# Glycine max GLYMA_10G161600 (PITH domain-containing protein) [I1LBK9]

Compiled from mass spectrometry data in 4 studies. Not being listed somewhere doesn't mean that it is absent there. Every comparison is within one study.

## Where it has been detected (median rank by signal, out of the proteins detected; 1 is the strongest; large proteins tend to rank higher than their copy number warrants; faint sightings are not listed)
• root; rank 1500 of 5500 (1 study)
• radicle; rank 1200 of 3100 (1 study)
• tofu; rank 820 of 1300 (1 study)
• leaf; rank 2400 of 7200 (1 study)